## Homo sapiens Myb/SANT-like DNA-binding domain-containing protein 2 (MSANTD2)

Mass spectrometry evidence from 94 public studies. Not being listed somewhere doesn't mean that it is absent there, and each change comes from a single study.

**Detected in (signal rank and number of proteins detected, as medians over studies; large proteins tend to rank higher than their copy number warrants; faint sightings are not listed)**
• 143B cells	no. 1200 of 4500 (1 study)
• blastocyst	no. 3000 of 5800 (1 study)
• MAST109 cells	no. 3700 of 8700 (1 study)
• neurons	no. 3300 of 5800 (1 study)
• umbilical vein endothelial cells	no. 3500 of 6700 (1 study)
• Mast97 cells	no. 4000 of 8700 (1 study)
• TIG-3 cells	no. 3500 of 6700 (1 study)
• telencephalic organoids	no. 3500 of 5900 (1 study)
• medulloblastoma	no. 4100 of 8200 (1 study)
• double-positive cells	no. 3500 of 5800 (1 study)
• medulloblastoma tumor	no. 4200 of 8300 (1 study)
• KCNR cells	no. 4500 of 8700 (1 study)
• cholangiocytes	no. 4200 of 7500 (1 study)
• cerebral organoids	no. 4200 of 7300 (2 studies, 4000 to 4400)
• induced neurons	no. 4400 of 8000 (2 studies, 3200 to 5600)
• HCT116 cells	no. 4700 of 8800 (2 studies, 3000 to 6300)
• iPSC-derived neural cells	no. 4500 of 8300 (1 study)
• iPSC-derived neuronal cells	no. 4400 of 7600 (1 study)
• SUM159PT cells	no. 4100 of 6400 (1 study)
• cancer cell lines	no. 4300 of 7300 (1 study)
• Flp-In T-REx 293 cells	no. 4700 of 8300 (1 study)
• IMR-90 cells	no. 4400 of 7500 (1 study)
• SH-SY5Y cells	no. 4800 of 8400 (9 studies, middle half 4100 to 5100)
• neural progenitor cells	no. 4500 of 7300 (3 studies, 3600 to 4700)
• neural stem cells	no. 4800 of 8400 (2 studies, 4000 to 5700)
• colon organoids	no. 4400 of 6800 (1 study)
• iPSC-derived dopaminergic neurons	no. 5000 of 8800 (1 study)
• HMy2.C1R cells	no. 4700 of 7700 (1 study)
• A375 cells	no. 4800 of 8000 (3 studies, 3400 to 6000)
• MDA-MB-231 cells	no. 5200 of 9300 (5 studies, 550 to 6600)
• PC-3 cells	no. 4400 of 6900 (3 studies, 4400 to 5700)
• HUVEC	no. 5200 of 8900 (2 studies, 5000 to 5300)
• iPSC-derived endothelial cells	no. 4500 of 6700 (1 study)
• iPSC-derived neurons	no. 5100 of 8200 (2 studies, 4900 to 5200)
• BT-549 cells	no. 4900 of 7500 (1 study)
• embryoid bodies	no. 5600 of 9500 (1 study)
• brain endothelial cells	no. 5300 of 8500 (1 study)
• giant cell tumor of bone cells	no. 4800 of 7000 (1 study)
• induced pluripotent stem cells	no. 5200 of 7800 (6 studies, 4000 to 5500)
• aortic endothelial cells	no. 5400 of 8600 (1 study)
• cardiac endothelial cells	no. 5400 of 8400 (1 study)
• liver endothelial cells	no. 5400 of 8400 (1 study)
• HEK293 cells	no. 5600 of 8700 (5 studies, 4600 to 7300)
• SW480 cells	no. 5600 of 8500 (1 study)
• lung endothelial cells	no. 5600 of 8500 (1 study)
• kidney endothelial cells	no. 5700 of 8500 (1 study)
• HepG2 cells	no. 5800 of 8600 (2 studies, 5000 to 6500)
• HT-29 cells	no. 5800 of 8600 (2 studies, 4900 to 6700)
• DLD-1 cells	no. 6000 of 9300 (2 studies, 5800 to 6300)
• HEK293T cells	no. 6200 of 9600 (3 studies, 4700 to 6700)
• kidney tubular epithelial cells	no. 6100 of 9200 (1 study)
• blood outgrowth endothelial cells	no. 5800 of 8300 (1 study)
• SNU-C5 cells (Homo sapiens with Escherichia coli)	no. 6300 of 9100 (1 study)
• Huh7 cells	no. 7500 of 11000 (1 study)
• LS180 cells	no. 7500 of 11000 (1 study)

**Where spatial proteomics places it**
• nucleus	NCI-H1568 cells, NCI-H1975 cells, NCI-H2009 cells, NCI-H727 cells, HEK293 cells
• cytosol, including cytoskeleton	HCC827 cells, NCI-H322 cells

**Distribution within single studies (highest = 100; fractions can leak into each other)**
• HCC1187 cells 100, BT-549 cells 74, SK-BR-3 cells 58, HCC1569 cells 52, down to HCC1954 cells 28
• CAL-51 cells 100, MDA-MB-157 cells 67, SUM149PT cells 54, T47D cells 50, down to HCC38 cells 27
• MDA-MB-231 cells 100, BT-549 cells 76, MDA-MB-468 cells 69, HCC1937 cells 59, down to HCC1599 cells 45
• CCRF-HSB-2 cells 100, HPB-ALL cells 95, Jurkat cells 91, MOLT-13 cells 86, down to RPMI-8402 cells 23
• fractions of neural stem cells: nucleus 100, whole 52, cytosol 39

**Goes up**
• human 22Rv1 prostate cancer cells vs human RWPE-1 benign prostate epithelial cells | 22Rv1 prostate cancer cells vs benign RWPE-1 cells, both in MEM | 1.8-fold (n=3)
• human A375 melanoma cells | gemcitabine plus JNK-IN-8 vs gemcitabine alone | 2-fold (n=3)
• brain organoids derived from human induced pluripotent stem cells | prototypic OROV BeAn infection vs mock | 1.5-fold (n=3)
• cultured human cells | covalent PIN1 inhibitor CL71 vs DMSO | 1.3-fold (n=2)
• human HCT116 cells with auxin-inducible degron-tagged UPF1 | auxin-induced UPF1 depletion (15 h) vs DMSO | 2.1-fold (n=5)
• human HCT116 cells with auxin-inducible degron-tagged UPF1 | auxin-induced UPF1 depletion (24 h) vs DMSO | 1.7-fold (n=4)
• H9 human embryonic stem cells differentiating into induced neurons by NGN2 induction | day 4 vs day 0 of neuronal differentiation | 1.3-fold (n=2)
• H9 human embryonic stem cells differentiating into induced neurons by NGN2 induction | day 6 vs day 0 of neuronal differentiation | 1.7-fold (n=2)
• H9 human embryonic stem cells differentiating into induced neurons by NGN2 induction | day 12 vs day 0 of neuronal differentiation | 1.4-fold (n=2)
• human KOLF2.1J iPSCs differentiated into neurons in culture | day 7 of neuronal differentiation vs undifferentiated iPSCs | 2-fold (n=5)
• human KOLF2.1J iPSCs differentiated into neurons in culture | day 10 of neuronal differentiation vs undifferentiated iPSCs | 2.2-fold (n=5)
• human KOLF2.1J iPSCs differentiated into neurons in culture | day 14 of neuronal differentiation vs undifferentiated iPSCs | 2.9-fold (n=5)
• human KOLF2.1J iPSCs differentiated into neurons in culture | day 21 of neuronal differentiation vs undifferentiated iPSCs | 2.2-fold (n=5)
• human K029A melanoma cells | chronic BRAF-inhibitor resistant vs parental, both DMSO-treated | 3.2-fold (n=3)
• human PC3 prostate cancer cells vs human RWPE-1 benign prostate epithelial cells | PC3 prostate cancer cells vs benign RWPE-1 cells, both in MEM | 5.7-fold (n=3)

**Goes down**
• primary B cells isolated from human peripheral blood and cultured | EBV infection (4 days) vs uninfected | 1.6-fold (n=3)
• primary B cells isolated from human peripheral blood and cultured | EBV infection (7 days) vs uninfected | 1.6-fold (n=3)
• primary B cells isolated from human peripheral blood and cultured | EBV infection (14 days) vs uninfected | 1.7-fold (n=3)
• 10-week cortical organoids differentiated from human induced pluripotent stem cells vs human induced pluripotent stem cells (UCLiOO017-A-1 line) | cortical organoids (IDMA medium) vs undifferentiated iPSCs | quantified only in iPSC (n=3)
• human HepG2 hepatoma cells | acetaminophen vs DMSO vehicle | 3.9-fold (n=3)
• NP-40-insoluble fraction of human IMR90 lung fibroblasts | replicative senescent vs proliferative | 1.5-fold (n=4)
• NP-40-insoluble fraction of human IMR90 lung fibroblasts | replicative senescent vs proliferative, both ATP-supplemented | 1.9-fold (n=4)
• human iPSC-derived cardiomyocytes | day 60 vs day 5 of maturation, cTnC D65A mutant | quantified only in D65A day 5 (n=3)
• human induced pluripotent stem cells differentiated into keratinocytes in culture | day 17 of differentiation vs day 0 | 3.1-fold (n=5)
• human MDA-MB-231 breast cancer cells | palbociclib (7 days) vs DMSO, in serum-containing medium | 2.2-fold (n=2)
• human MDA-MB-231 breast cancer cells | palbociclib (7 days) vs DMSO, serum-free medium for the last 24 h | 1.8-fold (n=3)
• human ReNcell neural stem cells differentiated into neurons | day 18 vs day 0 of neuronal induction, 2D culture | 1.4-fold (n=2)
• intact dorsal forebrain-enriched telencephalic organoids grown from human H9 embryonic stem cells | day 60 vs day 40 | 1.3-fold (n=3)

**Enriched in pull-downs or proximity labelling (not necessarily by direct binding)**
• streptavidin pull-downs of biotinylated proteins from human AD-293 cells transiently expressing BirA* fusions, grown with biotin | BirA*-TLK2 pull-down vs BirA* alone | 9.1-fold (n=9)
• BirA fusion streptavidin pull-downs from human CTV-1 cells | PU.1-BirA vs NLS-BirA | 6.8-fold (n=3)
• BirA fusion streptavidin pull-downs from human CTV-1 cells | PU.1 ΔQ-BirA vs NLS-BirA | 7.6-fold (n=3)
• APEX proximity-labelling streptavidin pull-downs from human HEK293 cells expressing mu-opioid receptor | EYA4-APEX vs cytosolic APEX | 4.8-fold (n=3)
• streptavidin pull-downs from human HEK293 cells | tLT330-BirA*Flag pull-down vs BirA*Flag alone | 3.5-fold (n=3)
• streptavidin pull-downs from human HEK293T (Flp-In T-REx 293) cells with tetracycline-induced expression of the biotin ligase BirA*, grown with biotin | PSMA4-BirA* pull-down vs BirA* alone | 2.8-fold (n=4)
• neutravidin pull-downs of biotinylated proteins from human NB4 cells expressing BirA ligase | C/EBPα p42-BirA vs BirA alone | 3-fold (n=8)

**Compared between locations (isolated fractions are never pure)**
• human neural stem cells | nucleus vs whole cell input | 1.9-fold higher (n=4)
• human neural stem cells | nucleus vs cytosol | 2.5-fold higher (n=4)

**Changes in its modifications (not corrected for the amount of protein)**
• S13 phosphorylation (Q6P1R3): human HMEC-1 microvascular endothelial cells | calcium ionophore-derived EVs (30 min) vs PBS | 1.8-fold lower (n=3)
• S13 phosphorylation (Q6P1R3): human RPE1 epithelial cells | DYRK1B-SFB overexpression (doxycycline, 36 h) vs DYRK1B control line | 5.5-fold lower (n=2)
• S13 phosphorylation (Q6P1R3): human RPE-1 retinal pigment epithelial cells | DYRK1A(WT)-SFB overexpression vs parental | 4.1-fold lower (n=4)
• S13 phosphorylation (Q6P1R3): human RPE-1 retinal pigment epithelial cells | kinase-dead DYRK1A(K188R)-SFB vs wild-type DYRK1A-SFB overexpression | 4.7-fold higher (n=4)
• S27 phosphorylation (Q6P1R3): human pluripotent stem cells differentiating into cerebral organoids | 8 days vs 0 min of differentiation | 1.3-fold higher (n=4)
• S32 phosphorylation (Q6P1R3): human SU-DHL-4 cells | additional 10% serum (10 min) vs untreated | 3.8-fold higher (n=4)
• S48 phosphorylation (Q6P1R3): human cardiac myocytes (HCM) in culture | 10% serum (10 min) vs untreated | 1.6-fold lower (n=4)
• S48 phosphorylation (Q6P1R3): human RPE1 epithelial cells | DYRK1B-SFB overexpression (doxycycline, 36 h) vs DYRK1B control line | 1.8-fold higher (n=2)
• S48 phosphorylation (Q6P1R3): human RPE-1 retinal pigment epithelial cells | kinase-dead DYRK1A(K188R)-SFB vs wild-type DYRK1A-SFB overexpression | 1.6-fold lower (n=4)
• S48 phosphorylation (Q6P1R3): human pluripotent stem cells differentiating into cerebral organoids | 4 days vs 0 min of differentiation | 1.4-fold higher (n=4)
• T361 phosphorylation (Q6P1R3): human BT-474 cells | 10% serum (10 min) vs untreated | 1.6-fold higher (n=4)